**Putative endoribonuclease L-PSP (NVIE_010480) in Nitrososphaera viennensis [A0A060HIA8]**

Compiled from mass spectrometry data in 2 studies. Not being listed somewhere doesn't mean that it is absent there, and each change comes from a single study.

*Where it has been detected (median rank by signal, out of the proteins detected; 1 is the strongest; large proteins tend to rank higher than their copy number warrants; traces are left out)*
* cultured cells [rank 720 of 1100 (2 studies, 610 to 840)]

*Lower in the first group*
* 0.1 mM vs 2 mM inorganic carbon, with catalase — Nitrososphaera viennensis strain EN76 cultures — 1.9-fold (n=9)
* 0 mM vs 0.25 mM inorganic carbon, with pyruvate — Nitrososphaera viennensis strain EN76 cultures — 2.5-fold (n=5)